## Homeobox protein MOX-2 (MEOX2), Homo sapiens

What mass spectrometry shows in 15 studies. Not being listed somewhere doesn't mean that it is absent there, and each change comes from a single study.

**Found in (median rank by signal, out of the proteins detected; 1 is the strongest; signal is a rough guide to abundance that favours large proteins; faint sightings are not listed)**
• pancreatic cancer cells: rank 160 of 4000 (1 study)
• patient-derived glioblastoma cells: rank 2100 of 4100 (1 study)
• OVSAHO cells: rank 2500 of 5000 (1 study)
• SK-OV-3 cells: rank 2600 of 4900 (1 study)
• NIH:OVCAR-3 cells: rank 2700 of 4900 (1 study)
• ES-2 cells: rank 2600 of 4800 (1 study)
• cancer cell lines: rank 3600 of 7300 (1 study)
• KURAMOCHI cells: rank 3000 of 5100 (1 study)
• IGROV1 cells: rank 3200 of 5200 (1 study)
• CaOV3 cells: rank 3200 of 5000 (1 study)
• midbrain organoids: rank 3700 of 6300 (1 study)
• A2780 cells: rank 4300 of 7300 (3 studies, 3000 to 5000)
• A375 cells: rank 4000 of 6200 (7 studies, 1900 to 5800)

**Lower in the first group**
• BRAF inhibitor-resistant vs sensitive A375 cells — human A375 melanoma cells — quantified only in Sensitive (n=3)
• riboflavin-deficient vs 1 µM riboflavin medium, 96 h — human A375 melanoma cells — 2× (n=5)
• riboflavin-deficient vs 1 µM riboflavin medium, 144 h — human A375 melanoma cells — 4.6× (n=5)

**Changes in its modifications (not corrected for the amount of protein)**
• S11 phosphorylation (P50222): 10% serum (10 min) vs untreated — human cardiac myocytes (HCM) in culture — 5.9× higher (n=4)
• S155 phosphorylation (P50222): 10% serum (10 min) vs untreated — human cardiac myocytes (HCM) in culture — 10× lower (n=4)